Lamin-1 (lmn-1) in Caenorhabditis elegans

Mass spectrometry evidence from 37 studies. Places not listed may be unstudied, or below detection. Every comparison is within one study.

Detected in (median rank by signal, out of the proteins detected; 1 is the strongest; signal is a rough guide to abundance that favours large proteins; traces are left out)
whole animal: rank 170 of 4300 (5 studies, 82 to 460)
gonad: rank 130 of 2500 (1 study)
young adult: rank 160 of 3000 (4 studies, 99 to 320)
dauer larva: rank 160 of 3100 (1 study)
germline: rank 82 of 720 (1 study)
whole organism: rank 210 of 3800 (7 studies, 52 to 430)
whole body: rank 310 of 4900 (10 studies, middle half 200 to 430)
L4 larva: rank 340 of 3800 (2 studies, 320 to 360)
gravid adult: rank 340 of 3400 (1 study)
larva: rank 350 of 3300 (1 study)
whole worm: rank 250 of 1400 (1 study)
whole body (Caenorhabditis elegans with Salmonella enterica): rank 140 of 320 (1 study)
intestine: rank 480 of 2100 (1 study)
adult worm: rank 480 of 2100 (1 study)
embryo: rank 940 of 1900 (1 study)

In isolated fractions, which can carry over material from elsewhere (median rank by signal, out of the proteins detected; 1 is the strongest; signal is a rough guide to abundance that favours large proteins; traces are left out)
larva, soluble fraction: rank 52 of 790 (1 study)
whole animal, polysomes: rank 340 of 2900 (1 study)
whole-animal lysate, soluble fraction: rank 570 of 4000 (1 study)
whole animal, insoluble fraction: rank 1000 of 3900 (1 study)
L4 larva, mitochondria: rank 1700 of 5900 (1 study)

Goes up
single whole adult Caenorhabditis elegans worms | adult day 10 vs adult day 1 | 1.6x (n=10)
single whole adult Caenorhabditis elegans worms | adult day 10 vs adult day 5 | 1.6x (n=10)
soluble fraction of lysate from non-synchronized hsp-17 deletion Caenorhabditis elegans heated at 37 °C | added Sip1 vs no added chaperone | 1.6x (n=4)
whole adult Caenorhabditis elegans worms fed E. coli HT115 | adult day 12 vs adult day 2, both control RNAi | 6x (n=5)
whole 4-day-old adult Caenorhabditis elegans EG1285 unc-47p::GFP GABAergic reporter worms | 200 µg/mL silica nanoparticles vs water mock control | 1.6x (n=6)

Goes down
whole daf-2(e1370) mutant Caenorhabditis elegans larvae | L3 larvae (exiting dauer) vs dauer larvae | 2.3x (n=3)
insoluble fraction of lysate from non-synchronized hsp-17 deletion Caenorhabditis elegans heated at 37 °C | added Sip1 vs no added chaperone | 20x (n=4)
whole adult Caenorhabditis elegans worms fed E. coli HT115 | tif-1A RNAi vs control RNAi at adult day 12 | 4.9x (n=5)

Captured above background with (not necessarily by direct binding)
streptavidin pull-downs from whole-worm lysates of Caenorhabditis elegans | SUTU-7::TurboID pull-down vs rab-3 promoter TurboID control pull-down | 7x (n=3)

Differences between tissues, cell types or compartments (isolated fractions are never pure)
Caenorhabditis elegans | gonad vs intestine, single-worm tissue | 4.3x higher (n=6)
Caenorhabditis elegans | gonad vs intestine, tissue pooled from five worms | 2.1x higher (n=4)
Caenorhabditis elegans | gonad vs intestine | 3.2x higher (n=3)